# Sirpb1a – Signal-regulatory protein beta 1A, Mus musculus

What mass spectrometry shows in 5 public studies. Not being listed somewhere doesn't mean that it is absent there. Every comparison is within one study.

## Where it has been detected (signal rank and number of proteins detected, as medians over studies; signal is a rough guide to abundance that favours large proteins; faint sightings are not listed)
• urine [#360 of 640 (1 study)]
• bone marrow inflammatory monocytes [#3300 of 6700 (1 study)]
• splenic red pulp macrophages [#3500 of 6400 (1 study)]

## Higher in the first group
• LPS (24 h) vs untreated, wild type — bone marrow-derived macrophages from mice — quantified only in WT LPS 24h (n=3)
• LPS (48 h) vs untreated, wild type — bone marrow-derived macrophages from mice — quantified only in WT LPS 48h (n=3)

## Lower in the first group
• LPS plus dexamethasone vs LPS alone (24 h) — bone marrow-derived macrophages differentiated in vitro with M-CSF from C57BL/6J mice — 1.7× (n=4)